== 2-Hydroxypalmitic acid ==

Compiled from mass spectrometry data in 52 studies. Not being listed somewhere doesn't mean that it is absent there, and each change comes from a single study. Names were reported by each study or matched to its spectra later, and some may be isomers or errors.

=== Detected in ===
- blood plasma (Homo sapiens): 13 studies
- blood serum (Mus musculus): 6 studies
- cecal contents (Mus musculus): 4 studies
- blood serum (Homo sapiens): 3 studies
- feces (Homo sapiens): 3 studies
- blood plasma (Mus musculus): 3 studies
- skeletal muscle (Bos taurus): 2 studies
- lung (Mus musculus): 2 studies
- feces (Mus musculus): 2 studies
- colon contents (Mus musculus): 2 studies
- feces (microbial community with Homo sapiens): 2 studies
- MDCK cells (Canis lupus familiaris): 1 study
- head (Drosophila melanogaster): 1 study
- cultured cells (Eggerthella lenta): 1 study
- cultured cells (Fusobacterium nucleatum): 1 study
- scalp (Homo sapiens): 1 study
- blood serum (Homo sapiens with Plasmodium falciparum): 1 study
- liver (Homo sapiens): 1 study
- fallopian tube epithelial cells (Homo sapiens): 1 study
- ovarian cancer cells (Homo sapiens): 1 study
- A549 cells (Homo sapiens): 1 study
- liver (Macaca fascicularis): 1 study
- blood serum (Macaca fascicularis): 1 study
- hepatic portal vein serum (Macaca fascicularis): 1 study
- brain (Mus musculus): 1 study
- hindbrain (Mus musculus): 1 study
- cecal contents (Mus musculus with Clostridioides difficile): 1 study
- blood plasma (Mus musculus with Plasmodium chabaudi): 1 study
- cecum (Mus musculus with Escherichia coli): 1 study
- cecum (Mus musculus): 1 study
- cecal contents (Mus musculus with Eggerthella lenta): 1 study
- large intestine contents (Mus musculus): 1 study
- large intestine contents (Mus musculus with Eggerthella lenta): 1 study
- small intestine contents (Mus musculus): 1 study
- small intestine contents (Mus musculus with Eggerthella lenta): 1 study
- cultured kidney cells (Mus musculus): 1 study
- heart (Mus musculus): 1 study
- liver (Mus musculus): 1 study
- colon mucosa (Mus musculus): 1 study
- stomach contents (Mus musculus): 1 study
- proximal small intestine contents (Mus musculus): 1 study
- mid small intestine contents (Mus musculus): 1 study
- distal small intestine contents (Mus musculus): 1 study
- rumen fluid (Ovis aries): 1 study
- fruit (Phoenix dactylifera): 1 study
- hippocampus (Rattus norvegicus): 1 study
- right ventricle (Rattus norvegicus): 1 study
- blood plasma (Rattus norvegicus): 1 study
- stool culture (microbial community): 1 study

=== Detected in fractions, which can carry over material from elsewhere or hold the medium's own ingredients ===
- cultured cells, culture medium (Eggerthella lenta): 1 study

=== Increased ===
- human A549 lung cancer cells with doxycycline-inducible NRF2 shRNA and luciferase control; A-485 vs DMSO, both with doxycycline: 1.6× (n=4)
- stool of people with primary Clostridioides difficile infection; week 4 vs week 1 after diagnosis: 3.7× (n=36)
- feces of adult C57BL/6 mice; specific-pathogen-free microbiota vs germ-free: 3.1× (n=6)
- luminal contents of the mid small intestine of C57BL/6 mice; amoxicillin vs vehicle: 2× (n=6)

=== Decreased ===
- ex vivo cultures of healthy human stool microbiota in rich defined medium; 48 h of culture vs 0 h, untreated: 3.5× (n=4)